## 2-Oxoarginine

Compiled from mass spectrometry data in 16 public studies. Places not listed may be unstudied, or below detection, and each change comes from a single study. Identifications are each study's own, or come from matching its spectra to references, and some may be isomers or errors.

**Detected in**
blood plasma (Homo sapiens) [4 studies]
blood serum (Homo sapiens) [4 studies]
blood plasma (Mus musculus) [4 studies]
cerebrospinal fluid (Homo sapiens) [2 studies]
feces (Mus musculus) [2 studies]
blood serum (Mus musculus) [2 studies]
blood serum (Homo sapiens with Plasmodium falciparum) [1 study]
urine (Homo sapiens) [1 study]
red blood cells (Mus musculus) [1 study]
kidney (Mus musculus) [1 study]
brain (Mus musculus) [1 study]
hippocampus (Mus musculus) [1 study]
hippocampus (Rattus norvegicus) [1 study]
cultured cells (Trypanosoma brucei brucei) [1 study]

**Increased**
Plasmodium falciparum malaria vs before infection — serum of children — 1.6-fold (n=99)

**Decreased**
gallstone disease with Liver-Gallbladder Damp-Heat syndrome vs healthy — serum of adult humans with gallstone disease vs serum of adult humans — 2-fold (n=28)
gallstone disease with Liver Qi Stagnation vs healthy — urine of adult humans — 1.6-fold (n=30)